# Oryza sativa LOC_Os10g42439, DNAJ heat shock N-terminal domain-containing protein, putative, expressed

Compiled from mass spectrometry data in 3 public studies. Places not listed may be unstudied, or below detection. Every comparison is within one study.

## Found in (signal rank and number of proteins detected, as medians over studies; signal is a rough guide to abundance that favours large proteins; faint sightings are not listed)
leaf (Oryza sativa with Magnaporthe oryzae) [no. 1200 of 2300 (1 study)]
anther [no. 1000 of 1600 (1 study)]
leaf [no. 3500 of 6600 (2 studies, 1800 to 5300)]